== HBQ1 (Hemoglobin subunit theta-1), Homo sapiens ==

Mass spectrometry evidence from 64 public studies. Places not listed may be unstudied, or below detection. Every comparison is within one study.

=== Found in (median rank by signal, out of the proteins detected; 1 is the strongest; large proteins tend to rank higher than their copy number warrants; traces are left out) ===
* reticulocytes | rank 170 of 1200 (1 study)
* red blood cells | rank 120 of 490 (7 studies, 80 to 300)
* bone marrow reticulocytes | rank 290 of 1700 (1 study)
* blood | rank 290 of 950 (3 studies, 110 to 310)
* intervertebral disc | rank 500 of 1400 (1 study)
* H460 cells | rank 1100 of 6500 (1 study)
* thrombus | rank 660 of 2300 (1 study)
* mural thrombus | rank 600 of 1700 (1 study)
* infected red blood cells (Plasmodium falciparum with Homo sapiens) | rank 670 of 1900 (1 study)
* drain fluid | rank 600 of 1500 (1 study)
* surgical drain fluid | rank 650 of 1700 (1 study)
* skull | rank 1300 of 5100 (1 study)
* vertebra | rank 1500 of 5700 (1 study)
* skull bone marrow | rank 1400 of 4300 (1 study)
* pelvis | rank 1600 of 5400 (1 study)
* adrenal medulla | rank 1200 of 2400 (1 study)
* imBMEP-A cells | rank 1500 of 3500 (1 study)
* vertebra bone marrow | rank 2000 of 5400 (1 study)
* pelvis bone marrow | rank 2200 of 5500 (1 study)
* kidney | rank 1600 of 2900 (1 study)
* HEL92.1.7 cells | rank 2400 of 5800 (1 study)
* gingival crevicular fluid (Homo sapiens with microbial community) | rank 1600 of 2500 (1 study)
* blood neutrophils | rank 2000 of 4000 (1 study)
* lung | rank 2500 of 5800 (5 studies, 1100 to 5800)
* K562 cells | rank 2600 of 5900 (21 studies, middle half 1800 to 3300)
* placenta | rank 1800 of 2500 (1 study)
* carotid atherosclerotic plaque | rank 2400 of 4400 (1 study)
* HEL cells | rank 3000 of 5500 (1 study)
* temporal artery | rank 2800 of 4200 (1 study)
* breast | rank 3700 of 7300 (1 study)
* anterior lens capsule | rank 3300 of 5500 (1 study)
* MDA-MB-468 cells | rank 5100 of 11000 (1 study)
* SET-2 cells | rank 4100 of 5900 (1 study)
* myocardium | rank 4200 of 6000 (1 study)
* ovarian tumor | rank 5800 of 8900 (1 study)
* medulloblastoma | rank 5700 of 8200 (1 study)

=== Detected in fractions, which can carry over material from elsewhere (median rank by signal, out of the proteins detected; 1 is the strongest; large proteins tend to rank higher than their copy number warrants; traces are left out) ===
* blood, depleted of abundant proteins | rank 180 of 1100 (1 study)

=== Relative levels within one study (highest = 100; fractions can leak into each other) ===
* HEL92.1.7 cells 100, SET-2 cells 35, UT-7 cells 24, KG-1 cells 13
* white adipose tissue 100, stromal vascular fraction 63
* K562 cells 100
* red blood cells 100, reticulocytes 54, bone marrow reticulocytes 31

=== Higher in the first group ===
* large extracellular vesicles isolated from blood plasma of healthy adults; 7 days storage vs immediate processing, citrate tube: quantified only in Citrate 7 d (n=3)
* cerebrospinal fluid from human donors; 1% blood spike-in vs no blood: 26x (n=4)
* FACS-sorted erythroid cells from in vitro differentiation of human CD34+ hematopoietic stem and progenitor cells; polychromatophilic stage vs late basophilic stage: 1.6x (n=4)
* FACS-sorted erythroid cells from in vitro differentiation of human CD34+ hematopoietic stem and progenitor cells; orthochromatic stage vs polychromatophilic stage: 1.6x (n=4)
* human imBMEP-A immortalized bone marrow erythroid progenitor cells; day 7 vs day 0 of differentiation: 2.1x (n=8)
* infrarenal abdominal aorta tissue from human adults; aneurysm tissue without thrombus vs control aorta: 5.5x (n=5)
* human erythrocytes isolated from peripheral blood vs human circulating reticulocytes isolated from peripheral blood; erythrocytes vs circulating reticulocytes: 1.9x (n=4)
* full-thickness skin biopsies from leg wounds of healthy older adults; 2 days after wounding vs 1 day after wounding: 2.5x (n=14)
* full-thickness skin biopsies from leg wounds of healthy older adults; 7 days after wounding vs 1 day after wounding: 2.8x (n=14)
* tissue-engineered human veins; reconditioning with whole blood vs decellularized: 6.1x (n=15)

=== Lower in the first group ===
* adrenal gland tissue from children; adrenocortical tumour vs normal adrenal tissue: 2.3x (n=32)
* human bone marrow reticulocytes vs human circulating reticulocytes isolated from peripheral blood; bone marrow (immature) reticulocytes vs circulating reticulocytes: 1.6x (n=4)
* surgically resected breast tissue from patients with triple-negative breast cancer; triple-negative breast tumor vs matched adjacent non-tumor tissue: 10x (n=9)
* lung tissue of non-small cell lung cancer patients; lung tumor vs normal tumor-adjacent tissue: 4.4x (n=25)

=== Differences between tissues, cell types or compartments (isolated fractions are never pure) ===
* Homo sapiens; red blood cells vs dermal interstitial fluid: 45x higher (n=5)